## Oryza sativa OsJ_17273, 60s ribosomal protein

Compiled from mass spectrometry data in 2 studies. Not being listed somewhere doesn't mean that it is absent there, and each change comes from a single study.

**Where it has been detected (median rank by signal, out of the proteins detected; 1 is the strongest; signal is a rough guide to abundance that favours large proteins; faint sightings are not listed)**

* leaf: #3300 of 10000 (1 study)

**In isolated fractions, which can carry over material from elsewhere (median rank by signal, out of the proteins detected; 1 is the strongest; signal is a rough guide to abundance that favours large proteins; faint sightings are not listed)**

* etiolated seedling, plasma membrane: #310 of 1500 (1 study)
* leaf, plasma membrane: #460 of 2000 (1 study)
* leaf sheath, plasma membrane: #500 of 1900 (1 study)